## NCL, Nucleolin, Sus scrofa

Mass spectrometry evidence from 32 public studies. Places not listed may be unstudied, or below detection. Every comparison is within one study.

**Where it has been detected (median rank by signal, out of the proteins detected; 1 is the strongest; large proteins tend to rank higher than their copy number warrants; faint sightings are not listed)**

IPEC-J2 cells (Sus scrofa with Salmonella enterica) | no. 8 of 2100 (1 study)
IPEC-J2 cells | no. 11 of 2000 (1 study)
endometrium | no. 32 of 5100 (1 study)
pancreatic ductal organoids | no. 44 of 8300 (1 study)
peripheral blood mononuclear cells | no. 34 of 2800 (1 study)
airway leukocytes | no. 81 of 2400 (1 study)
granulosa cells | no. 93 of 3100 (1 study)
anterior pituitary cells | no. 150 of 6400 (1 study)
jejunum (Sus scrofa domesticus with Porcine epidemic diarrhea virus) | no. 80 of 1300 (1 study)
small intestine submucosa | no. 89 of 1300 (1 study)
longissimus dorsi muscle | no. 190 of 5100 (1 study)
lung | no. 190 of 4600 (1 study)
cecum | no. 170 of 3500 (1 study)
ileum | no. 170 of 3300 (1 study)
proximal colon | no. 190 of 3500 (1 study)
lung upper lobe | no. 180 of 2900 (1 study)
jejunum | no. 130 of 1300 (1 study)
lung lower lobe | no. 200 of 3200 (1 study)
pancreas | no. 280 of 6500 (2 studies, 210 to 350)
distal colon | no. 200 of 3200 (1 study)
kidney | no. 210 of 3300 (1 study)
stomach fundus | no. 180 of 2400 (1 study)
duodenum | no. 230 of 3500 (1 study)
lung | no. 270 of 4200 (2 studies, 110 to 430)
breast | no. 240 of 2200 (1 study)
stomach pylorus | no. 300 of 3000 (1 study)
jejunum | no. 340 of 3500 (1 study)
cerebral cortex | no. 390 of 4600 (1 study)
vocal fold | no. 250 of 1600 (1 study)
liver | no. 490 of 3700 (2 studies, 280 to 690)
caudate nucleus | no. 590 of 5100 (1 study)
articular cartilage | no. 220 of 520 (1 study)
glomerulus | no. 430 of 1400 (1 study)
fermented sausage (Sus scrofa with Lactococcus lactis) | no. 640 of 1900 (1 study)
heart | no. 630 of 1400 (1 study)
heart left ventricle | no. 920 of 2400 (2 studies, 550 to 1300)
skeletal muscle | no. 1200 of 3000 (1 study)
heart | no. 1300 of 2400 (1 study)

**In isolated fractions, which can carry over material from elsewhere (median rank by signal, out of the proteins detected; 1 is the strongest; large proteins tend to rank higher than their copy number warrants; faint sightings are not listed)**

kidney, cytosol | no. 92 of 1600 (1 study)
small intestine, extracellular matrix | no. 84 of 700 (1 study)
small intestine, decellularized extracellular matrix | no. 59 of 320 (1 study)
liver, cytosol | no. 180 of 1300 (1 study)
liver, microsomes | no. 410 of 1600 (1 study)
liver, microsomes | no. 530 of 1800 (1 study)

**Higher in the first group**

Duchenne muscular dystrophy model (DMD exon 52 deletion) vs wild type [skeletal muscle (tibialis cranialis) of 3.5-month-old pigs]: 1.6× (n=3)

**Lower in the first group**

6 months vs 0 months old, large-body Lijiang pigs [longissimus dorsi muscle of large-body Lijiang pigs]: 3× (n=3)
6 months vs 0 months old, small-body Lijiang pigs [longissimus dorsi muscle of small-body Lijiang pigs]: 1.9× (n=3)